**BP2071 (Molybdenum-binding protein), Bordetella pertussis**

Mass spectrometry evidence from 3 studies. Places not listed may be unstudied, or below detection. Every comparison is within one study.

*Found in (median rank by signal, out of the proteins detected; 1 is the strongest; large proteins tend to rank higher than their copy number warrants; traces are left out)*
• cultured cells | rank 1300 of 2300 (1 study)

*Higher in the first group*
• Bordetella pertussis Tohama I cultured in Steiner-Scholte medium | iron-depleted vs iron-replete medium, wild type | quantified only in WT iron-depleted (n=4)
• Bordetella pertussis Tohama I cultured in Steiner-Scholte medium | iron-depleted vs iron-replete medium, hfq mutant | quantified only in hfq mutant iron-depleted (n=4)
• Bordetella pertussis Tohama I bacterial cells grown in Stainer-Scholte medium | JN1 rplN 5'-UTR mutant vs wild type | 1.7× (n=3)